## Proximity partners of miniTurboID-CAMKK2 in human HEK293 cells treated with the CAMKK2 inhibitor SGC-CAMKK2-1 or its inactive analogue

CAMKK2 is a calcium/calmodulin-activated kinase that phosphorylates and activates downstream kinases, including AMP-activated protein kinase (AMPK) and CaMKI/CaMKIV. Here CAMKK2 was fused at its N-terminus to the biotin ligase miniTurboID and expressed from a doxycycline-inducible locus in HEK293 Flp-In cells. The cells were exposed for 3 h to the ATP-competitive chemical probe SGC-CAMKK2-1 or to SGC-CAMKK2-1N, a closely related compound that does not inhibit the kinase. Biotin was then added for 1 h, and biotinylated proteins near the bait were captured on streptavidin beads.

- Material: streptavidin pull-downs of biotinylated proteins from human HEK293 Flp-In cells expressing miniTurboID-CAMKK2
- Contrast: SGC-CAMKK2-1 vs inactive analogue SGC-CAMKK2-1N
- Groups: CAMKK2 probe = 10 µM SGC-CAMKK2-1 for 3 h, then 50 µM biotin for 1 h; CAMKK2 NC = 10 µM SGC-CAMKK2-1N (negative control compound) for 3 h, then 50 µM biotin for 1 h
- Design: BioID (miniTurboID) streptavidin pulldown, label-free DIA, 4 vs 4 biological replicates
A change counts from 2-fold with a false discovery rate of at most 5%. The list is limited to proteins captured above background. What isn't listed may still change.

Of 6714 proteins compared, 1 was higher and none lower in “CAMKK2 probe” than in “CAMKK2 NC”.

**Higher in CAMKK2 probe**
{"Gene": "PRKAA2", "Description": "5'-AMP-activated protein kinase catalytic subunit alpha-2", "Fold": "4.7×"}

The protein that stands out is PRKAA2, the alpha-2 catalytic subunit of AMPK, which CAMKK2 activates by phosphorylating its activation loop. It is labelled more in cells given the active inhibitor than in cells given the inactive analogue, which suggests that blocking the catalytic site holds the kinase closer to its substrate. Proximity labelling reports nearness to the bait, not necessarily direct binding.